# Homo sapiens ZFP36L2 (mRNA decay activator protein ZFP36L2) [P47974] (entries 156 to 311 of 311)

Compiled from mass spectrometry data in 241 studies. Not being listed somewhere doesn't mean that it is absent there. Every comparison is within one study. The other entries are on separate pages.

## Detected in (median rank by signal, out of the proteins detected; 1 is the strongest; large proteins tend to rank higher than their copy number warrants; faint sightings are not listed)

aortic endothelial cells: rank 5400 of 8600 (1 study)
293T cells (Homo sapiens with Severe acute respiratory syndrome coronavirus 2): rank 5100 of 7600 (1 study)
SK-MEL-28 cells: rank 6100 of 11000 (1 study)
Huh7 cells: rank 5300 of 8200 (5 studies, 1400 to 6000)
brain endothelial cells: rank 5400 of 8500 (1 study)
embryonic stem cells: rank 5700 of 9300 (2 studies, 4800 to 6700)
kidney endothelial cells: rank 5500 of 8500 (1 study)
KBM-7 cells: rank 5300 of 7500 (1 study)
glioblastoma cells: rank 5700 of 8700 (2 studies, 4900 to 6400)
HMy2.C1R cells: rank 5400 of 7700 (1 study)
T-REx-293 cells: rank 5800 of 8900 (1 study)
colorectal tumor: rank 6100 of 10000 (1 study)
PANC-1 cells: rank 5700 of 8600 (1 study)
lymphoma cell lines: rank 5900 of 9100 (1 study)
SW620 cells: rank 5500 of 7900 (1 study)
lung endothelial cells: rank 5800 of 8500 (1 study)
head and neck squamous cell carcinoma tumor: rank 6100 of 9200 (1 study)
D283 Med cells: rank 6200 of 9600 (1 study)
cardiac endothelial cells: rank 5900 of 8400 (1 study)
LNCaP cells: rank 6100 of 8800 (1 study)
KCNR cells: rank 6000 of 8700 (1 study)
Merkel cell carcinoma xenograft tumor (Homo sapiens with Mus musculus): rank 7300 of 11000 (1 study)

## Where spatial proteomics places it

nucleus: U2OS cells, NCI-H1975 cells
actin cytoskeleton, cytosol: HEK293 cells
cytosol, including cytoskeleton: NCI-H322 cells

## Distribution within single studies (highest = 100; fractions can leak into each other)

haematopoietic and lymphoid cancer cell lines 100, large intestine cancer cell lines 64, ovary cancer cell lines 57, pleura cancer cell lines 56, down to biliary tract cancer cell lines 22
SUM149PT cells 100, CAL-51 cells 91, BT-20 cells 60, T47D cells 53, down to HCC1419 cells 34
MDA-MB-453 cells 100, MDA-MB-468 cells 75, HCC1937 cells 57, BT-549 cells 50, down to SUM185PE cells 29
foreskin fibroblasts 100, embryoid bodies 56, embryonic stem cells 47
U-937 cells 100, OCI-AML3 cells 89, KG-1a cells 48, SKM-1 cells 48, down to HEL92.1.7 cells 12
P12-ICHIKAWA cells 100, DND-41 cells 95, A3 cells 88, ALL-SIL cells 88, down to 697 cells 34
CAL-33 cells 100, HEK293T cells 55, Jurkat cells 41, SK-N-AS cells 34

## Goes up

CR-1-31-B (10 nM, 36 h) vs DMSO [human A375 melanoma cells]: 1.7x (n=4)
NS1 G184R vs NS1 G184 virus (dsRNA-binding mutant, F103/M106 background) [human A549 cells]: quantified only in dsRBD mutant FM G184R (n=6)
influenza A virus infection (18 h) vs mock [human A549 cells]: 2x (n=3)
PRDX6 knockdown vs control siRNA [human A549 lung carcinoma cells]: 3.1x (n=3)
Sendai virus infection vs uninfected [subcellular fractions of human fibroblast cells]: 2x (n=3)
Sendai virus (4 h) vs uninfected [human fibroblast cells]: 1.4x (n=2)
Sendai virus (6 h) vs uninfected [human fibroblast cells]: 2.2x (n=2)
Sendai virus (8 h) vs uninfected [human fibroblast cells]: 2.2x (n=2)
MG132 vs DMSO in complete medium [human HEK293T cells]: 2.1x (n=4)
MG132 vs DMSO in cysteine-free medium [human HEK293T cells]: 1.6x (n=4)
HNF4A DNA-binding domain deletion vs wild type, at day 9 [hepatic progenitor cells (day 9 of differentiation) derived from human embryonic stem cells]: quantified only in Day 9 DBD mutant (n=4)
acetaminophen plus interleukin-6 vs interleukin-6 alone [human HepG2 hepatoma cells]: 2.6x (n=3)
diclofenac plus interleukin-6 vs interleukin-6 alone [human HepG2 hepatoma cells]: 2x (n=3)
acetaminophen vs DMSO vehicle [human HepG2 hepatoma cells]: 2.4x (n=3)
diclofenac vs DMSO vehicle [human HepG2 hepatoma cells]: 2x (n=3)
MG132 (from 2 h after infection) vs no MG132, in vaccinia virus infection at 12 h [human HFFF-TERT fibroblasts]: 2.4x (n=3)
induced hepatocytes vs iPSCs, both control [induced hepatocytes differentiated from human iPSCs in culture vs human induced pluripotent stem cells]: 1.7x (n=5)
passage 0 vs day 17 of differentiation [human induced pluripotent stem cells differentiated into keratinocytes in culture]: 3x (n=5)
chronic BRAF-inhibitor resistant vs parental, both DMSO-treated [human K029A melanoma cells]: 2.4x (n=3)
100 nM CG-428 (2 h) vs DMSO [human KM-12 colorectal cancer cells]: 1.6x (n=3)
TGF-β1 (10 days) vs untreated [human MCF10A cells]: 1.5x (n=2)
pomalidomide (24 h) vs DMSO [human MM.1S multiple myeloma cells]: 1.3x (n=2)
dexamethasone vs solvent control [human MM1.S multiple myeloma cells]: 2x (n=4)
dexamethasone plus spironolactone 10 µM vs solvent control [human MM1.S multiple myeloma cells]: 2.1x (n=4)
day 18 vs day 0 of neuronal induction, 2D culture [human ReNcell neural stem cells differentiated into neurons]: 1.4x (n=2)
12 h after enzymatic dissociation vs undissociated monolayer [human induced pluripotent stem cell-derived retinal pigment epithelium monolayers]: 1.4x (n=3)
48 h after enzymatic dissociation vs undissociated monolayer [human induced pluripotent stem cell-derived retinal pigment epithelium monolayers]: 1.4x (n=3)
palbociclib alone (enlarged) vs palbociclib plus Torin1 for 6 days [human RPE1 cells arrested in G1 with palbociclib]: 1.4x (n=3)
VZV infection (48 h) vs uninfected [human SK-N-BE2 neuroblastoma cells]: 2.3x (n=12)
VZV infection (30 h) vs uninfected [human SK-N-BE2 neuroblastoma cells]: 1.5x (n=4)
heat-inactivated MVA (12 h) vs mock-infected (12 h) [PMA-differentiated human THP-1 macrophages]: 1.8x (n=2)

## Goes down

vemurafenib (24 h) vs untreated [human A375 melanoma cells]: 2.9x (n=3)
A. baumannii outer membrane vesicles (100 μg/ml, 3 h) vs PBS [human A549 lung epithelial cells]: 2.1x (n=5)
cisplatin vs dimethylformamide vehicle [human A549 lung carcinoma cells]: 1.6x (n=5)
SARS-CoV-2 infection (24 h) vs uninfected [human A549-ACE2 cells]: 1.3x (n=2)
EBV infection (4 days) vs uninfected [primary B cells isolated from human peripheral blood and cultured]: 1.5x (n=3)
EBV infection (7 days) vs uninfected [primary B cells isolated from human peripheral blood and cultured]: 2.2x (n=3)
EBV infection (14 days) vs uninfected [primary B cells isolated from human peripheral blood and cultured]: 2.3x (n=3)
EBV infection (28 days) vs uninfected [primary B cells isolated from human peripheral blood and cultured]: 2x (n=3)
cortical organoids (IDMA medium) vs undifferentiated iPSCs [10-week cortical organoids differentiated from human induced pluripotent stem cells vs human induced pluripotent stem cells (UCLiOO017-A-1 line)]: quantified only in iPSC (n=3)
14 days of differentiation (PBS) vs undifferentiated [human neural stem cells differentiated in culture for 14 days vs human neural stem cells in culture]: quantified only in undifferentiated (n=3)
rosiglitazone vs solvent control [adipocytes differentiated in culture from stromal vascular fraction cells of human subcutaneous adipose tissue]: 1.7x (n=7)
polychromatophilic stage vs late basophilic stage [FACS-sorted erythroid cells from in vitro differentiation of human CD34+ hematopoietic stem and progenitor cells]: 1.6x (n=4)
orthochromatic stage vs polychromatophilic stage [FACS-sorted erythroid cells from in vitro differentiation of human CD34+ hematopoietic stem and progenitor cells]: 1.6x (n=4)
HSV-1 infection 36 h vs 0 h [human gingival fibroblasts cultured in vitro]: 1.6x (n=3)
HSV-1 infection 48 h vs 0 h [human gingival fibroblasts cultured in vitro]: 1.6x (n=3)
HSV-1 infection 72 h vs 0 h [human gingival fibroblasts cultured in vitro]: 2.4x (n=3)
5 µM FRB44 vs untreated [patient-derived GNS166 glioma stem cells cultured as adherent neural stem cell cultures]: 1.7x (n=4)
5 µM FRB56 vs untreated [patient-derived GNS166 glioma stem cells cultured as adherent neural stem cell cultures]: 2.1x (n=4)
TGFB1 (10 ng/mL, 48 h) vs untreated [human HCCLM3 hepatocellular carcinoma cells]: quantified only in untreated (n=3)
BI03058451 (1 µM, 24 h) vs DMSO [human HEK293 cells]: 2.1x (n=3)
cycloheximide (100 µg/ml, 24 h) vs DMSO [human HEK293 cells]: 2.1x (n=3)
CC-885 (1 µM, 24 h) vs DMSO [human HEK293 cells]: 2.4x (n=3)
DMAC1 knockout vs wild type [human HEK293T cells]: 1.5x (n=3)
MVA infection (12 h) vs mock-infected [human HFFF-TERT telomerase-immortalised foreskin fibroblasts]: 1.8x (n=2)
MERS-CoV infection (24 h) vs mock [human Huh7 hepatoma cells]: 1.4x (n=3)
DMAG-17 (3 days) vs untreated [proliferative early-passage human IMR90 lung fibroblasts]: 2.2x (n=3)
day 7 of neuronal induction vs undifferentiated iPSCs [human iPSC-derived cells carrying doxycycline-inducible NGN2, cultured feeder-free]: quantified only in iPSC (n=3)
day 14 of neuronal induction vs undifferentiated iPSCs [human iPSC-derived cells carrying doxycycline-inducible NGN2, cultured feeder-free]: quantified only in iPSC (n=3)
day 7 of neuronal differentiation vs undifferentiated iPSCs [human KOLF2.1J iPSCs differentiated into neurons in culture]: quantified only in day 0 (n=5)
day 10 of neuronal differentiation vs undifferentiated iPSCs [human KOLF2.1J iPSCs differentiated into neurons in culture]: quantified only in day 0 (n=5)
day 14 of neuronal differentiation vs undifferentiated iPSCs [human KOLF2.1J iPSCs differentiated into neurons in culture]: quantified only in day 0 (n=5)
day 21 of neuronal differentiation vs undifferentiated iPSCs [human KOLF2.1J iPSCs differentiated into neurons in culture]: quantified only in day 0 (n=5)
day 17 of differentiation vs day 0 iPSCs [human Ff-I01 iPSCs differentiated into hepatocyte-like cells in 2D culture]: 4.3x (n=2)
day 21 of differentiation vs day 0 iPSCs [human Ff-I01 iPSCs differentiated into hepatocyte-like cells in 2D culture]: 3.3x (n=3)
pitavastatin (24 h) vs DMSO, in BRAF-inhibitor resistant cells [human K029A melanoma cells]: 1.7x (n=3)
differentiation day 1 (24 h) vs proliferating myoblasts (day -1) [immortalized human KM155C25 skeletal muscle satellite cells]: 1.9x (n=3)
differentiation day 2 (48 h) vs proliferating myoblasts (day -1) [immortalized human KM155C25 skeletal muscle satellite cells]: 1.6x (n=3)
differentiation day 3 (72 h) vs proliferating myoblasts (day -1) [immortalized human KM155C25 skeletal muscle satellite cells]: 1.6x (n=3)
differentiation day 4 (96 h) vs proliferating myoblasts (day -1) [immortalized human KM155C25 skeletal muscle satellite cells]: 1.4x (n=3)
compound T (48 h) vs DMSO [human LNCaP cells]: 3x (n=3)
STARD7 shRNA knockdown vs control shRNA [human MCF7 breast cancer cells]: quantified only in control (n=3)
WEHI-092 (6 h) vs DMSO [human MDA-MB-231 breast cancer cells]: 1.7x (n=5)
100 nM crenolanib vs DMSO control [human MOLM-14 acute myeloid leukemia cells]: 1.4x (n=3)
crenolanib plus HPI-1 combination vs DMSO control [human MOLM-14 acute myeloid leukemia cells]: 1.4x (n=3)
ALKAL2 with lorlatinib vs ALKAL2 alone, 24 h [human NB1 neuroblastoma cells]: 1.7x (n=2)
vvDD-IL15 vaccinia virus infection vs mock [human PANC-1 pancreatic carcinoma cells]: 1.3x (n=4)
vvDD-IL2 vaccinia virus infection vs mock [human PANC-1 pancreatic carcinoma cells]: 1.4x (n=4)
PRLX-93936 (500 nM, 10 h) vs DMSO [human PANC-1 pancreatic cancer cells]: 1.8x (n=3)
10 µM TBBPA vs DMSO (8 days) [in vitro differentiated human SGBS adipocytes]: 2x (n=4)
differentiation for 10 days vs undifferentiated, wild type [human SH-SY5Y neuroblastoma cells]: 1.7x (n=3)
DOT1L inhibitor plus EZH2 inhibitor vs DMSO [human SU-DHL-6 diffuse large B cell lymphoma cells]: 2.8x (n=4)
day 60 vs day 40 [intact dorsal forebrain-enriched telencephalic organoids grown from human H9 embryonic stem cells]: 1.7x (n=3)
MVA infection (12 h) vs mock-infected (12 h) [PMA-differentiated human THP-1 macrophages]: 2.6x (n=2)
MVA infection with cytosine arabinoside (12 h) vs mock-infected (12 h) [PMA-differentiated human THP-1 macrophages]: 2.5x (n=2)
2% DMSO vs N2B27 medium without DMSO [human naive pluripotent stem cells differentiated in 2D culture toward trophectoderm]: 1.7x
laminar shear stress vs static [human umbilical vein endothelial cells (HUVEC) cultured under flow or static conditions]: 1.6x (n=4)
oscillatory shear stress vs static [human umbilical vein endothelial cells (HUVEC) cultured under flow or static conditions]: 1.7x (n=4)
TBXT-inhibiting DARPin D4 vs control DARPin E3_5, both with IGFBP3 knockout [human UM-Chor1 chordoma cells expressing Cas9]: 1.6x (n=3)
1 nM R1881 for 14 h vs DMSO [human VCaP prostate cancer cells after 2 days in hormone-deprived medium]: 1.6x (n=3)
1 nM R1881 for 28 h vs DMSO [human VCaP prostate cancer cells after 2 days in hormone-deprived medium]: 1.9x (n=3)
aging vs control [human WI-38 fibroblast cells]: 3.1x

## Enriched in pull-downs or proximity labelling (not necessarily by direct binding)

RNA1.2 sense probe vs antisense probe [lncRNA RAP-MS pull-downs from human foreskin fibroblasts lytically infected with HCMV Toledo]: quantified only in RNA1.2 sense (n=2)
RNA4.9 sense probe vs antisense probe [lncRNA RAP-MS pull-downs from human foreskin fibroblasts lytically infected with HCMV Toledo]: quantified only in RNA4.9 sense (n=2)

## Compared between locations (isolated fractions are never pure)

foreskin fibroblasts vs HS980 embryonic stem cells [Homo sapiens]: 2.1x higher (n=3)

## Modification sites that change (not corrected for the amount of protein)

S123 phosphorylation (P47974): bFGF (50 ng/ml, 5 min) vs PBS, both with DMSO pretreatment [human D425 medulloblastoma cells]: 1.5x higher (n=3)
S125 phosphorylation (P47974): 30 min anti-IgM stimulation vs unstimulated, both with DMSO solvent [human BL-2 Burkitt lymphoma cells]: 2.1x higher (n=2)
S125 phosphorylation (P47974): bFGF (50 ng/ml, 5 min) vs PBS, both with DMSO pretreatment [human D425 medulloblastoma cells]: 1.9x higher (n=3)
S125 phosphorylation (P47974): bFGF (50 ng/ml, 5 min) vs PBS, both with Prostetin pretreatment [human D425 medulloblastoma cells]: 2x higher (n=3)
S125 phosphorylation (P47974): SCF (8 min) vs untreated [human skin-derived mast cells cultured from skin]: quantified only in SCF 8 min (n=3)
S125 phosphorylation (P47974): 8 days vs 0 min of differentiation [human pluripotent stem cells differentiating into cerebral organoids]: 1.3x higher (n=4)
S131 phosphorylation (P47974): 10% serum (10 min) vs untreated [human ML-1 cells]: 3.7x lower (n=4)
S226 phosphorylation (P47974): 10% serum (10 min) vs untreated [human cardiac myocytes (HCM) in culture]: 14x higher (n=4)
S259 phosphorylation (P47974): 10% serum (10 min) vs untreated [human BT-474 cells]: 59x lower (n=4)
S259 phosphorylation (P47974): 10% serum (10 min) vs untreated [human cardiac myocytes (HCM) in culture]: 3.9x lower (n=4)
S265 phosphorylation (P47974): 10% serum (10 min) vs untreated [human HepG2 cells]: 3.3x higher (n=4)
S276 phosphorylation (P47974): 10% serum (10 min) vs untreated [human HepG2 cells]: 2.1x higher (n=4)
S282 phosphorylation (P47974): trametinib (1 µM, 2 h) vs DMSO [human WM239a melanoma cells stably expressing BRAF V600E]: 3.2x lower (n=4)
S438 phosphorylation (P47974): 10% serum (10 min) vs untreated [human DLD-1 cells]: 4.5x higher (n=4)
S438 phosphorylation (P47974): 10% serum (10 min) vs untreated [human HaCaT cells]: 3.5x higher (n=4)
S438 and/or S448 phosphorylation (P47974): 10 µM ALGERNON (72 h) vs untreated [human U251 glioblastoma cells]: 2.2x higher (n=4)
S440 phosphorylation (P47974): 10% serum (10 min) vs untreated [human DLD-1 cells]: 2.4x lower (n=4)
S440 phosphorylation (P47974): DYRK1A(WT)-SFB overexpression vs parental [human RPE-1 retinal pigment epithelial cells]: 2.9x lower (n=4)
S440 phosphorylation (P47974): kinase-dead DYRK1A(K188R)-SFB vs wild-type DYRK1A-SFB overexpression [human RPE-1 retinal pigment epithelial cells]: 3.5x higher (n=4)
S472 phosphorylation (P47974): 10% serum (10 min) vs untreated [human cardiac myocytes (HCM) in culture]: 42x lower (n=4)
S490 phosphorylation (P47974): 10% serum (10 min) vs untreated [human HaCaT cells]: 3.2x higher (n=4)
S490 phosphorylation (P47974): 10% serum (10 min) vs untreated [human HepG2 cells]: 1.5x higher (n=4)
S490 phosphorylation (P47974): vvDD-IL2 vaccinia virus infection vs mock [human PANC-1 pancreatic carcinoma cells]: 2x lower (n=4)
S490 phosphorylation (P47974): 8 days vs 0 min of differentiation [human pluripotent stem cells differentiating into cerebral organoids]: 1.4x higher (n=4)
S57 phosphorylation (P47974): differentiated adipocytes (solvent) vs preadipocytes [differentiated human SGBS adipocytes at day 12 vs human SGBS preadipocytes]: 5x higher (n=4)
S73 phosphorylation (P47974): hypoxia and glucose deprivation vs normoxia and glucose-replete [human 5637 bladder cancer cells]: quantified only in 5637 normoxia (n=3)
S75 phosphorylation (P47974): 30 min anti-IgM stimulation vs unstimulated, both with DMSO solvent [human BL-2 Burkitt lymphoma cells]: 1.8x higher (n=2)
T238 phosphorylation (P47974): 10% serum (10 min) vs untreated [human ML-1 cells]: 37x higher (n=4)
T38 phosphorylation (P47974): vvDD-IL2 vaccinia virus infection vs mock [human PANC-1 pancreatic carcinoma cells]: 1.4x higher (n=4)